== MSMEG_0625 AB hydrolase-1 domain-containing protein in Mycolicibacterium smegmatis [A0QQ49] ==

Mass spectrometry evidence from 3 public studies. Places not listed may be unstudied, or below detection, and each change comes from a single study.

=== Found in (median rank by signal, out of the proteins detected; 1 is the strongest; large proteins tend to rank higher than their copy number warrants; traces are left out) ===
- cultured cells — rank 2100 of 3600 (2 studies, 1800 to 2300)

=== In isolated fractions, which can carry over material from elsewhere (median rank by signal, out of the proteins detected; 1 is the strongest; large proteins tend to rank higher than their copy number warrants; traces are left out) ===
- cultured cells, ribosomes — rank 890 of 3100 (1 study)

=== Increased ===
- heat shock 45 °C for 3 h vs 37 °C, wild type, in Mycolicibacterium smegmatis MC2 155 cultures grown in 7H9 medium: 1.5-fold (n=3)